== NDRG1 – Uncharacterized protein, Cavia porcellus [H0VI56] ==

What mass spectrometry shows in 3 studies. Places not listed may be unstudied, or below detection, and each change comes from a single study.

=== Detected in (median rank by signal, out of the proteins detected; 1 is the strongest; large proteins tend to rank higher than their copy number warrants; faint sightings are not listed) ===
cochlea; #330 of 1300 (1 study)
retina; #1700 of 6600 (1 study)
choroid; #1700 of 6700 (1 study)
sclera; #1800 of 6100 (1 study)

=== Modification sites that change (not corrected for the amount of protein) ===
S333 phosphorylation (XP_003467416.2): aortic constriction plus isoproterenol heart failure vs sham control — left ventricle free wall of guinea pig hearts — 1.3× lower (n=4)
T328 phosphorylation (XP_003467416.2): aortic constriction plus isoproterenol heart failure vs sham control — left ventricle free wall of guinea pig hearts — 1.5× lower (n=4)